== Sus scrofa PRKAR2B (Protein kinase cAMP-dependent type II regulatory subunit beta) [A0A286ZNQ7] ==

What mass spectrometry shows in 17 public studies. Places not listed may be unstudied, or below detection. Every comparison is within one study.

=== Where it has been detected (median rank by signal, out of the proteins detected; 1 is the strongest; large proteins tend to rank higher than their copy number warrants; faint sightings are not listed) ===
- granulosa cells; rank 140 of 3100 (1 study)
- caudate nucleus; rank 400 of 5100 (1 study)
- cerebral cortex; rank 460 of 4600 (1 study)
- pituitary gland; rank 960 of 6400 (1 study)
- breast; rank 640 of 2200 (1 study)
- lung; rank 760 of 2800 (2 studies, 460 to 1100)
- lung lower lobe; rank 950 of 3200 (1 study)
- lung upper lobe; rank 1000 of 2900 (1 study)
- small intestine submucosa; rank 680 of 1300 (1 study)
- pancreatic ductal organoids; rank 1800 of 8300 (1 study)
- endometrium; rank 1700 of 5100 (1 study)
- lung; rank 1600 of 4200 (2 studies, 1100 to 2100)
- oocytes; rank 1000 of 1700 (1 study)
- liver; rank 1900 of 5600 (1 study)
- vocal fold; rank 1100 of 1600 (1 study)
- longissimus dorsi muscle; rank 2400 of 5100 (1 study)
- pancreas; rank 3300 of 6500 (2 studies, 2600 to 4000)